# Carbamoyl phosphate synthase large chain (carB) in Pseudomonas aeruginosa [P38100]

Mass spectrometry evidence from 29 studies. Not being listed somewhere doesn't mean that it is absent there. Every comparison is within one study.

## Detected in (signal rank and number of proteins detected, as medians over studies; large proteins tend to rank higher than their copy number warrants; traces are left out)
- cultured cells (Pseudomonas aeruginosa with Pseudomonas phage WCHPA-P1) | #50 of 3400 (1 study)
- cultured cells (Pseudomonas aeruginosa with Pseudomonas phage phiKZ) | #120 of 3000 (2 studies, 79 to 150)
- cultured cells | #140 of 2300 (19 studies, middle half 94 to 210)
- intracellular in epithelial cells (Pseudomonas aeruginosa with Homo sapiens) | #270 of 4200 (1 study)
- pellicle biofilm | #440 of 1800 (1 study)
- cultured cells (Pseudomonas aeruginosa with Achromobacter xylosoxidans) | #320 of 840 (1 study)

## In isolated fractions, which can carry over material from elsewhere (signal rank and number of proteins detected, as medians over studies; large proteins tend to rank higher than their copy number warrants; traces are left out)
- cultured cells, cell surface | #9 of 930 (1 study)
- cultured cells, culture medium | #38 of 470 (2 studies, 24 to 52)
- cultured cells, soluble fraction | #200 of 2200 (1 study)
- cultured cells, polyphosphate granule-enriched pellet | #130 of 720 (1 study)
- cultured cells, membranes | #480 of 3600 (1 study)
- cultured cells, extracellular vesicles | #360 of 1500 (2 studies, 270 to 460)

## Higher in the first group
- Pseudomonas aeruginosa cultured in LB medium to early stationary phase; oxaborole-resistant mutant 11 vs wild type: 1.6-fold (n=4)
- Pseudomonas aeruginosa UCBPP-PA14 cells in MOPS minimal medium; nutrient-replete growth vs 48 h nitrogen starvation: 3.5-fold (n=4)

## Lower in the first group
- Pseudomonas aeruginosa PA14 cultures; SsoPox W263I lactonase vs inactive SsoPox 5A8: 2.5-fold (n=4)
- Pseudomonas aeruginosa PA14 cultures; SsoPox W263I plus GcL lactonases vs inactive SsoPox 5A8: 2.1-fold (n=4)

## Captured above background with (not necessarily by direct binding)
- probe-labelled, biotin-enriched proteins from Pseudomonas aeruginosa PAO1 cells; heme probe IW02 vs DMSO: 2.3-fold (n=4)
- probe-labelled, biotin-enriched proteins from Pseudomonas aeruginosa PAO1 cells; heme probe IW28 vs DMSO: 2.2-fold (n=4)